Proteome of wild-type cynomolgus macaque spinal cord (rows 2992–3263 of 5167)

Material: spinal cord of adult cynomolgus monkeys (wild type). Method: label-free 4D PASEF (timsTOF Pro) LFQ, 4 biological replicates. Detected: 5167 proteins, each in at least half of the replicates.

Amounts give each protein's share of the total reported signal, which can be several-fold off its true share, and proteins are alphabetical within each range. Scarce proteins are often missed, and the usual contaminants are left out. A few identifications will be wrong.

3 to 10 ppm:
symbol	accession	protein_name
A0A2K5VXF1	A0A2K5VXF1	Protein-tyrosine phosphatase receptor IA-2 ectodomain domain-containing protein
A0A2K5W452	A0A2K5W452	Testis cDNA clone: QtsA-12856, similar to human Ras-GTPase-activating protein SH3-domain-binding protein(G3BP), transcript variant 1
A0A2K5WII5	A0A2K5WII5	Macaca fascicularis brain cDNA clone: QflA-21134, similar to human poly(rC) binding protein 3 (PCBP3), mRNA, RefSeq: NM_020528.1
A0A7N9D2A4	A0A7N9D2A4	Uncharacterized protein
A0A7N9D7B2	A0A7N9D7B2	Macaca fascicularis brain cDNA clone: QflA-18909, similar to human EF hand domain containing 1 (EFHD1), mRNA, RefSeq: NM_025202.2
A0A7N9IA10	A0A7N9IA10	Sulfatase-modifying factor enzyme domain-containing protein
A0A8J8XDL0	A0A8J8XDL0	ubiquitinyl hydrolase 1
AARSD1	A0A2K5WG57	Alanyl-tRNA synthetase domain containing 1
ACBD3	A0A2K5VV36	Acyl-CoA binding domain containing 3
ACSF3	A0A2K5VKY6	Acyl-CoA synthetase family member 3
ADCY5	A0A2K5W8U9	adenylate cyclase
AFAP1L1	A0A2K5VQ07	Actin filament associated protein 1 like 1
AGTPBP1	A0A2K5X4W4	tubulin-glutamate carboxypeptidase
AIFM3	A0A2K5UFR1	Apoptosis inducing factor mitochondria associated 3
AKAP1	A0A2K5WC18	A-kinase anchoring protein 1
AMPD3	A0A7N9CC72	AMP deaminase
APBA2	A0A2K5TJ19	Amyloid beta precursor protein binding family A member 2
ARFGAP1	A0A2K5WQV7	ADP ribosylation factor GTPase activating protein 1
ARFIP1	G7P6F3	ADP ribosylation factor interacting protein 1
ARHGAP17	A0A7N9IDD7	Rho GTPase activating protein 17
ARHGEF6	A0A7N9D7C5	Rac/Cdc42 guanine nucleotide exchange factor 6
ARL15	A0A7N9CAB4	ADP ribosylation factor like GTPase 15
AS3MT	A0A2K5WYF1	Arsenite methyltransferase
ASAP2	A0A2K5WL35	ArfGAP with SH3 domain, ankyrin repeat and PH domain 2
ASNS	G7P1A9	Asparagine synthetase [glutamine-hydrolyzing]
ATE1	Q2PFX0	Arginyl-tRNA--protein transferase 1
ATP8A2	A0A2K5W521	Phospholipid-transporting ATPase
B3GLCT	A0A7N9CFT4	Beta 3-glucosyltransferase
BAIAP3	A0A2K5TX11	BAI1 associated protein 3
BLTP1	A0A7N9IH06	Bridge-like lipid transfer protein family member 1
BRCC3	A0A2K5UU36	Lys-63-specific deubiquitinase
BTF3	A0A2K5X8X8	Transcription factor BTF3
BUB3	A0A2K5VQX0	BUB3 mitotic checkpoint protein
BZW2	Q4R6R4	eIF5-mimic protein 1
C12orf57	A0A7N9IC88	Protein C10
C20orf27	G7PGV4	Adipose-secreted signaling protein
CACNA1D	A0A2K5X3Z5	Voltage-dependent L-type calcium channel subunit alpha
CALCOCO1	A0A7N9DB83	Calcium binding and coiled-coil domain 1
CAMK2G	A0A2K5UVA9	calcium/calmodulin-dependent protein kinase
CAPRIN1	A0A2K5TJX7	Cell cycle associated protein 1
CCNY	A0A7N9CXY4	Cyclin Y
CDIP1	A0A2K5UQP0	Cell death inducing p53 target 1
CELF1	A0A7N9D0S7	CUGBP Elav-like family member 1
CHCHD7	Q8SPI2	Coiled-coil-helix-coiled-coil-helix domain-containing protein 7
CHI3L1	A0A7N9DGM0	Chitinase 3 like 1
CIB1	A0A2K5TZ89	Calcium and integrin binding 1
COL12A1	A0A2K5WK01	Collagen type XII alpha 1 chain
COMMD7	A0A7N9IC27	COMM domain containing 7
COQ3	G7P434	Ubiquinone biosynthesis O-methyltransferase, mitochondrial
COQ6	G7PAT8	Ubiquinone biosynthesis monooxygenase COQ6, mitochondrial
CRADD	A0A2K5VIZ6	CASP2 and RIPK1 domain containing adaptor with death domain
CRYZL1	A0A2K5WSA1	Crystallin zeta like 1
CTSA	A0A2K5TQF8	Carboxypeptidase
CTSZ	A0A2K5U716	cathepsin X
DAZAP1	A0A2K5UA56	DAZ associated protein 1
DERA	A0A2K5U9U9	deoxyribose-phosphate aldolase
DHCR7	A0A2K5W7E1	7-dehydrocholesterol reductase
DHODH	A0A2K5VJ70	Dihydroorotate dehydrogenase (quinone), mitochondrial
DIAPH1	A0A7N9CRK8	Diaphanous related formin 1
DLGAP4	A0A2K5V1B3	DLG associated protein 4
DNM1L	A0A2K5UCX1	Dynamin 1 like
DOCK5	A0A2K5TVN9	Dedicator of cytokinesis 5
ECE2	A0A2K5VTD0	Endothelin converting enzyme 2
EDC4	A0A2K5UR53	Enhancer of mRNA-decapping protein 4
EGM_00316	G7NVT2	Basement membrane-specific heparan sulfate proteoglycan core protein
EGM_00389	A0A2K5U8K7	Wiskott-Aldrich syndrome protein family member
EGM_00639	A0A2K5UXI3	UBX domain-containing protein
EGM_01904	G7PFQ1	Adhesion-regulating molecule 1
EGM_02307	G7PGX5	Secretogranin I
EGM_02774	G7PFW5	Sulfotransferase
EGM_03039	G7PJY7	Epidermal growth factor receptor kinase substrate 8
EGM_03549	A0A8J8XW51	Mitochondrial intermembrane space import and assembly protein 40
EGM_03722	G7PI54	NIF system FeS cluster assembly NifU N-terminal domain-containing protein
EGM_03813	A0A2K5U1S5	Citron Rho-interacting kinase
EGM_04050	G7PKT2	Glutamate decarboxylase 1
EGM_04182	G7PL42	MOB-like protein phocein
EGM_04184	G7PL44	Methionine--tRNA ligase, mitochondrial
EGM_04852	G7PMB6	Galectin
EGM_05241	G7PNM6	NAD-dependent deacetylase sirtuin-3, mitochondrial
EGM_05413	G7PPG7	Acidic fibroblast growth factor intracellular-binding protein
EGM_05835	A0A2K5WCT7	Ras-like protein TC21
EGM_06755	G7PRQ7	Elongator complex protein 1
EGM_06859	A0A8J8XAR2	Non-lysosomal glucosylceramidase
EGM_07153	G7PSN8	Semaphorin-4D
EGM_07846	G7PUL9	Protein phosphatase 1 regulatory subunit 1B
EGM_07949	G7PUW1	Cytochrome c oxidase assembly factor 3
EGM_08079	G7PV74	Beta-2-glycoprotein 1
EGM_08145	G7PVC4	N-acetyltransferase domain-containing protein
EGM_08619	A0A2K5WAQ5	Collagen alpha-1(IV) chain
EGM_08623	A0A2K5V8E0	cysteine--tRNA ligase
EGM_09055	G7PYD3	Distinct subgroup of the Ras family member 1
EGM_09327	A0A2K5WUP4	non-specific serine/threonine protein kinase
EGM_09435	G7PZT0	Long-chain fatty acid transport protein 1
EGM_09963	G7PY62	Protein lin-7 homolog B
EGM_09976	G7PY75	Aldehyde dehydrogenase domain-containing protein
EGM_10633	A0A2K5TJ63	Dedicator of cytokinesis protein 3
EGM_11629	A0A2K5U642	Serine/threonine-protein phosphatase
EGM_11939	G7Q1L6	L-fucose kinase
EGM_12417	A0A2K5UQD2	AP complex mu/sigma subunit domain-containing protein
EGM_12922	G7P0K4	G-protein coupled receptors family 1 profile domain-containing protein
EGM_13426	G7P4M7	valine--tRNA ligase
EGM_13888	A0A2K5V8A7	Dynein light chain Tctex-type 1
EGM_13917	G7P4Y6	A kinase-anchoring proteins AKAP-5 and AKAP-12 calmodulin (CaM)-binding domain-containing protein
EGM_13947	A0A2K5UMW7	Splicing factor 3B subunit 5
EGM_13968	G7P320	RalBP1-associated Eps domain-containing protein 1
EGM_14482	A0A2K5VZA8	DNA-directed RNA polymerase subunit beta
EGM_15206	A0A2K5WRR8	Small ribosomal subunit protein uS12
EGM_15361	G7P880	PDZ and LIM domain protein 4
EGM_15393	G7P8B1	RNA helicase
EGM_15416	G7P8D0	RRM domain-containing protein
EGM_15501	A0A2K5UWN2	BTB domain-containing protein
EGM_15974	G7PBG8	Tumor necrosis factor alpha-induced protein 8-like protein 3
EGM_16150	G7P952	Secretory carrier-associated membrane protein
EGM_16213	I7GK02	LRP chaperone MESD
EGM_16380	A0A2K5VAC8	FACT complex subunit
EGM_16619	G7PA89	Thioredoxin domain-containing protein
EGM_16858	G7PB43	Fibronectin type-II domain-containing protein
EGM_17203	G7PCZ3	Elongator complex protein 3
EGM_17830	G7PEF5	Astroprincin
EGM_18191	A0A2K5VU84	Interferon induced protein with tetratricopeptide repeats 3
EGM_18895	G7Q308	Peptidyl-prolyl cis-trans isomerase
EGM_20044	A0A2K5VRC6	ABC1 atypical kinase-like domain-containing protein
EGM_20499	G8F4N4	RING-type E3 ubiquitin transferase
EGM_20738	G8F555	Phosphatidylinositol-4-phosphate 5-kinase-like protein 1
EGM_21041	G8F5T7	Ubiquitin carboxyl-terminal hydrolase
EGM_21056	G8F2H9	Vesicle transport through interaction with t-SNAREs homolog 1B
EGM_21230	G8F650	Pentraxin family member
EHD4	A0A7N9DAY1	EH domain containing 4
FAM131B	A0A2K5X369	Family with sequence similarity 131 member B
FBXO3	A0A7N9D7C0	F-box protein 3
FERMT3	A0A2K5U8F3	FERM domain containing kindlin 3
FHIT	A0A2K5TQE0	Bis(5-adenosyl)-triphosphatase
FTO	A0A2K5V5R8	Alpha-ketoglutarate-dependent dioxygenase FTO
G7NU80	G7NU80	Kazrin
G7PNV6	G7PNV6	MOB kinase activator 2
G7PVB0	G7PVB0	Macaca fascicularis brain cDNA clone: QtrA-17604, similar to human CDC42 effector protein (Rho GTPase binding) 4(CDC42EP4), mRNA, RefSeq: NM_012121.3
G8F5U5	G8F5U5	Beta-glucuronidase
GCDH	Q8HXX8	Glutaryl-CoA dehydrogenase, mitochondrial
GFM1	A0A2K5VAV8	Elongation factor G, mitochondrial
GHDC	A0A2K5U769	GH3 domain containing
GNPAT	A0A2K5V912	Dihydroxyacetone phosphate acyltransferase
GOLPH3	A0A2K5VT22	Golgi phosphoprotein 3
GOPC	A0A2K5V3Z3	Golgi associated PDZ and coiled-coil motif containing
GPCPD1	A0A2K5W5R1	Glycerophosphocholine phosphodiesterase 1
GTPBP1	A0A2K5TMJ7	GTP binding protein 1
HNRNPLL	A0A2K5W4E3	Heterogeneous nuclear ribonucleoprotein L like
HOMER3	A0A2K5UW65	Homer scaffold protein 3
I7GAW8	I7GAW8	Macaca fascicularis brain cDNA clone: QtrA-16272, similar to human centrin, EF-hand protein, 2 (CETN2), mRNA, RefSeq: NM_004344.1
I7GMG6	I7GMG6	Macaca fascicularis brain cDNA clone: QflA-22047, similar to human centaurin, gamma 2 (CENTG2), mRNA, RefSeq: NM_014914.2
IDE	A0A2K5TUC3	Insulin degrading enzyme
IGSF11	A0A2K5UN94	Immunoglobulin superfamily member 11
INPP4A	A0A2K5V842	phosphatidylinositol-3,4-bisphosphate 4-phosphatase
ITCH	A0A7N9IDM5	E3 ubiquitin-protein ligase
ITGA7	A0A2K5UNA9	Integrin subunit alpha 7
KANK4	A0A2K5V092	KN motif and ankyrin repeat domains 4
KLC4	A0A2K5WL84	Kinesin light chain
L3HYPDH	A0A7N9CQT8	trans-L-3-hydroxyproline dehydratase
LGALS8	A0A7N9IAU9	Galectin
LPP	A0A2K5WWI5	LIM domain containing preferred translocation partner in lipoma
LRBA	A0A2K5WE16	LPS responsive beige-like anchor protein
LSM12	A0A2K5UVD9	LSM12 homolog
M6PR	G7PJR3	Macaca fascicularis brain cDNA clone: QtrA-16513, similar to human mannose-6-phosphate receptor (cation dependent) (M6PR), mRNA, RefSeq: NM_002355.2
MACROD2	A0A2K5VKD3	Mono-ADP ribosylhydrolase 2
MCUR1	A0A7N9IDG5	Mitochondrial calcium uniporter regulator 1
MT2	P68303	Metallothionein-2
MTCL1	A0A2K5VKN4	Microtubule crosslinking factor 1
MTFR1L	A0A2K5TSU8	Mitochondrial fission regulator
MTMR1	A0A2K5VS41	Phosphatidylinositol-3,5-bisphosphate 3-phosphatase
MVB12B	A0A2K5WF98	Multivesicular body subunit 12B
NDUFAF7	A0A7N9CFB2	Protein arginine methyltransferase NDUFAF7
NEDD4L	A0A2K5V0E8	HECT-type E3 ubiquitin transferase
NETO1	A0A7N9CR85	CUB domain-containing protein
NFIX	A0A2K5WQ36	Nuclear factor 1
NGLY1	Q4R6F3	Peptide-N(4)-(N-acetyl-beta-glucosaminyl)asparagine amidase
NPTX1	A0A7N9ICP5	Neuronal pentraxin 1
NT5C	A0A2K5UND5	5, 3-nucleotidase, cytosolic
NT5C1B	A0A7N9C868	5-nucleotidase, cytosolic IB
NUP93	G7Q166	Nuclear pore complex protein Nup93
ODR4	A0A2K5V8C9	Protein odr-4 homolog
OSBP2	A0A2K5VN59	Oxysterol-binding protein
OSBPL3	A0A2K5X329	Oxysterol-binding protein
OSBPL9	A0A2K5VI75	Oxysterol-binding protein
PALD1	A0A7N9IA55	Phosphatase domain containing paladin 1
PAM	A0A2K5U511	Peptidylglycine alpha-amidating monooxygenase
PCNP	A0A2K5U4F8	PEST proteolytic signal-containing nuclear protein
PCSK2	A0A2K5WK34	Proprotein convertase subtilisin/kexin type 2
PCYOX1L	A0A2K5WXH5	Prenylcysteine oxidase 1 like
PEX11B	A0A7N9C9X6	Peroxisomal biogenesis factor 11 beta
PEX14	A0A2K5V2N3	Peroxisomal membrane protein PEX14
PGAP1	A0A2K5UNM0	GPI inositol-deacylase
PGLYRP2	A0A2K5UJ61	Peptidoglycan recognition protein 2
PIGS	A0A2K5VJ82	Phosphatidylinositol glycan anchor biosynthesis class S
PIGT	A0A2K5VI03	Phosphatidylinositol glycan anchor biosynthesis class T
PLGRKT	G7PSE8	Plasminogen receptor with a C-terminal lysine
PLIN4	A0A2K5X6B7	Perilipin 4
PLS1	G7P009	Plastin 1
PNMA1	G7PAT4	PNMA family member 1
PNPLA7	A0A2K5WFW3	Patatin like phospholipase domain containing 7
PPCS	A0A2K5TRD4	Phosphopantothenoylcysteine synthetase
PPEF1	A0A2K5V0H9	Serine/threonine-protein phosphatase
PPIL3	A0A2K5WNT8	Peptidyl-prolyl cis-trans isomerase
PPM1G	Q4R4V2	Protein phosphatase 1G
PPOX	Q60HD5	Protoporphyrinogen oxidase
PRKG1	A0A2K5VZ60	cGMP-dependent protein kinase
PSIP1	G7PSB8	PC4 and SFRS1 interacting protein 1
PTCD3	A0A2K5TNJ9	Small ribosomal subunit protein mS39
PTPN1	A0A2K5V6V0	Tyrosine-protein phosphatase non-receptor type
PTRHD1	G7PLR8	aminoacyl-tRNA hydrolase
RAB9A	G7Q287	Macaca fascicularis brain cDNA clone: QflA-18365, similar to human RAB9A, member RAS oncogene family (RAB9A), mRNA, RefSeq: NM_004251.3
RAD23A	A0A2K5W9S3	UV excision repair protein RAD23
RAI14	A0A2K5VJN2	Retinoic acid induced 14
RALGAPB	A0A2K5WZD4	Ral GTPase activating protein non-catalytic subunit beta
RASA1	G7P7W9	RAS p21 protein activator 1
RGS6	A0A2K5V6P2	Regulator of G protein signaling 6
RHCG	G7P9E9	Rh family C glycoprotein
RIMOC1	A0A7N9ID30	RAB7A interacting MON1-CCZ1 complex subunit 1
RNF141	G7PQQ9	RING finger protein 141
RNF214	G7PP19	Ring finger protein 214
RPRD1B	A0A2K5V6P0	Regulation of nuclear pre-mRNA domain-containing protein
RPS6KA3	A0A7N9CCT6	non-specific serine/threonine protein kinase
RPS6KB1	A0A2K5VGI0	Ribosomal protein S6 kinase
RRM1	G7PQZ6	Ribonucleoside-diphosphate reductase
RUNDC3A	A0A2K5TKZ6	RUN domain-containing protein 3A
SAE1	I7GJM9	Macaca fascicularis brain cDNA clone: QbsB-10793, similar to human SUMO-1 activating enzyme subunit 1 (SAE1), mRNA, RefSeq: NM_005500.1
SASH1	A0A2K5TLC8	SAM and SH3 domain containing 1
SBSPON	A0A7N9IC21	Somatomedin B and thrombospondin type 1 domain containing
SDF2	G7PTX8	Stromal cell-derived factor 2
SEH1L	A0A7N9D6S8	SEH1 like nucleoporin
SEPHS1	A0A2K5TWZ1	selenide, water dikinase
SF3A3	A0A2K5VE52	Splicing factor 3a subunit 3
SLC15A2	G7NXR2	Solute carrier family 15 member 2
SLC25A46	A0A2K5WSG9	Solute carrier family 25 member 46
SLC38A3	G7NXT2	Solute carrier family 38 member 3
SLC9A6	A0A2K5WWL7	Sodium/hydrogen exchanger
SMAD2	A0A2K5VW79	Mothers against decapentaplegic homolog
SMARCC2	A0A2K5UUV8	SWI/SNF related, matrix associated, actin dependent regulator of chromatin subfamily c member 2
SNF8	A0A2K5X8F3	Vacuolar-sorting protein SNF8
SNX30	A0A7N9CPC4	Sorting nexin family member 30
SPG7	A0A2K5U7L1	SPG7 matrix AAA peptidase subunit, paraplegin
STX16	A0A7N9CCJ9	Syntaxin 16
SYNPR	A0A2K5X4L0	Synaptoporin
TAF15	A0A2K5VXB4	TATA-box binding protein associated factor 15
TBC1D24	A0A2K5VWN6	TBC1 domain family member 24
TBK1	A0A7N9CBV4	TANK binding kinase 1
TBL1XR1	G7NZ35	TBL1X/Y related 1
THNSL2	A0A7N9D3K1	Threonine synthase-like 2
TIAL1	A0A2K5W5Z2	TIA1 cytotoxic granule associated RNA binding protein like 1
TMEM163	A0A2K5WDE7	Transmembrane protein 163
TNS3	A0A2K5X3N6	Tensin 3
TOMM20	A0A2K5WA25	Translocase of outer mitochondrial membrane 20
TOP2B	A0A2K5VKA0	DNA topoisomerase 2
TRAPPC11	A0A7N9DBQ8	Trafficking protein particle complex subunit 11
TRAPPC12	A0A2K5VU42	Trafficking protein particle complex subunit 12
TRPV2	A0A2K5USU7	Transient receptor potential cation channel subfamily V member 2
TSNAX	Q4R599	Translin-associated protein X
TTR	Q8HXW1	Transthyretin
UBAP2L	A0A2K5TJQ5	Ubiquitin associated protein 2 like
UBE3B	A0A7N9D0V4	HECT-type E3 ubiquitin transferase
UBL3	G7PVY1	Ubiquitin like 3
UBXN4	A0A7N9CVR9	UBX domain protein 4
UCK1	Q4R4K2	Uridine-cytidine kinase 1
UFL1	Q4R367	E3 UFM1-protein ligase 1
UMPS	A0A2K5TYP5	Uridine 5-monophosphate synthase
UQCC1	A0A2K5WI17	Ubiquinol-cytochrome c reductase complex assembly factor 1
USP11	A0A2K5VJA3	ubiquitinyl hydrolase 1
VPS13D	A0A2K5VQP3	Vacuolar protein sorting 13 homolog D
VPS33A	A0A2K5UHN7	VPS33A core subunit of CORVET and HOPS complexes
WDR20	A0A7N9CU41	WD repeat domain 20
WDR91	A0A2K5W886	WD repeat-containing protein 91
ZNF428	A0A2K5WHR3	Zinc finger protein 428
ZNRD2	A0A2K5W0S1	Zinc ribbon domain containing 2
ZYG11A	A0A2K5VTA9	Zyg-11 family member A, cell cycle regulator